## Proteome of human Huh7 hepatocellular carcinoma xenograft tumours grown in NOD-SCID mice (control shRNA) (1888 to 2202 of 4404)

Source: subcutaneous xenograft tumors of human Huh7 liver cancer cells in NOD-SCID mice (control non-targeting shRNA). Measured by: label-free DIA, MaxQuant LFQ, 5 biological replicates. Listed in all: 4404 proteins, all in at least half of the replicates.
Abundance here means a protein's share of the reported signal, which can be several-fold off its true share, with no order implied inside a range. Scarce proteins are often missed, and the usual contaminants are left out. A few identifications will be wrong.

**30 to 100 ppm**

  A2M
  AARS2
  ABRAXAS2
  ACSL3
  ADD1
  ADPGK
  AFDN
  AGL
  AHCYL1
  AK3
  AKR7A2
  AKT1S1
  ALDH6A1
  ANKFY1
  AP2A1
  APOH
  AQR
  ARIH1
  ASCC1
  ASPH
  ASPN
  ATL2
  ATP2B4
  ATP6V1H
  BABAM2
  BAG3
  BASP1
  BCL2L13
  BLM
  BLVRA
  BPNT2
  BROX
  C10orf67
  C8orf33
  CARS1
  CASC3
  CDH2
  CDK5
  CELF1
  CEP170
  CFDP1
  CHCHD10
  CHERP
  CKAP2
  CKS1B
  CLASP1
  CLUH
  CMSS1
  CNN2
  CNOT1
  CNP
  COASY
  COLGALT1
  COMMD8
  COMMD9
  COPG2
  COQ9
  CPNE1
  CPT2
  CPVL
  CTCF
  CUL1
  DCAF7
  DDI2
  DDX19B
  DDX20
  DHCR24
  DHRS7
  DNAJA3
  DNAJB6
  DNPEP
  DUSP3
  ECPAS
  EIF1B
  EIF2AK2
  EIF2B1
  EMC2
  EPB41L3
  EPPK1
  ETFDH
  EXOSC3
  EXOSC5
  EXOSC7
  EXOSC8
  EXOSC9
  FAHD1
  FAM3C
  FANCD2
  FMR1
  GALK1
  GAPVD1
  GATM
  GBE1
  GEMIN4
  GGA1
  GIGYF2
  GINS2
  GINS3
  GINS4
  GK
  GLG1
  GMDS
  GOLIM4
  GOLM1
  GSS
  GTF2F1
  GTF2F2
  GUK1
  GYG1
  HAGH
  HAX1
  HCCS
  HEATR3
  HGS
  HMGN1
  HMOX1
  HSPA14
  HSPBP1
  IFT27
  IGF2BP2
  IGF2R
  IKBIP
  ILKAP
  INTS3
  IQGAP2
  ISCU
  IST1
  ITIH2
  LAMTOR3
  LIG3
  LIMA1
  LYPLAL1
  LZTFL1
  MACROD1
  MACROH2A2
  MAGEB2
  MAP1B
  MAPRE2
  MAT2B
  MBD3
  MBNL1
  MCRIP1
  MDN1
  ME1
  METTL1
  METTL17
  MFAP1
  MICOS13
  MKI67
  MOGS
  MOV10
  MPC2
  MPHOSPH10
  MRE11
  MRFAP1
  MRPL42
  MRPL46
  MRPL50
  MRPL54
  MRPS10
  MRPS16
  MRPS18B
  MRPS25
  MRPS31
  MRPS34
  MRPS7
  MTA2
  MTR
  MYG1
  MYH7
  NADK2
  NAT10
  NCAPD2
  NCAPH
  NCLN
  NDUFA2
  NDUFAF3
  NDUFB1
  NDUFB4
  NDUFS4
  NEK9
  NHLRC2
  NIPSNAP2
  NIT2
  NKRF
  NLN
  NOL6
  NOL7
  NOP9
  NQO2
  NTMT1
  NUP107
  NUP214
  OGN
  OTUD6B
  OVCA2
  P3H1
  PAK2
  PAWR
  PCYOX1
  PDCD10
  PDS5B
  PLOD2
  PLPBP
  PMM2
  PNPT1
  POFUT1
  POGLUT3
  POLD1
  POLDIP3
  POLR1D
  POLR2I
  PON2
  PPIL4
  PPM1H
  PPP2R1B
  PREB
  PREP
  PRKAB1
  PRKACA
  PRPF3
  PRPF4
  PRPSAP1
  PRR14L
  PSMG1
  PTP4A2
  PURA
  PWP2
  QRICH1
  RAB35
  RAB3GAP2
  RAB8B
  RAD23A
  RANBP3
  RAP1A
  RAP1GDS1
  RAP2C
  RBM15
  RDH11
  RFC2
  RFC5
  RHEB
  RNASEH2C
  RNF114
  RNF2
  RPIA
  RPL7L1
  RRP1B
  SAMM50
  SCPEP1
  SCRIB
  SDCBP
  SDF2L1
  SEC11A
  SEH1L
  SLC25A24
  SLC7A1
  SLK
  SMN1
  SNAP29
  SNAPIN
  SNX12
  SPC24
  SPTLC1
  SRL
  SRPRA
  SRSF4
  SSU72
  STAM
  STK26
  STOM
  STX7
  TAGLN
  TBL1XR1
  TBL3
  TBRG4
  TCEAL4
  TEX10
  TGM2
  THOC3
  THOC6
  TIAL1
  TM9SF4
  TMED4
  TMED7
  TNC
  TNPO3
  TOR1AIP1
  TRAPPC3
  TRIM25
  TSPAN6
  TSR1
  TTC38
  TUBA4A
  TXLNG
  UAP1
  UBE2E2/UBE2E3
  UBXN7
  UCK2
  UFD1
  UFL1
  USP10
  UTP15
  UTRN
  VPS25
  VPS28
  VPS4B
  WBP2
  WDR6
  YKT6
  ZC3H14
  ZC3H18
  ZFR
  ZNF318
  ZPR1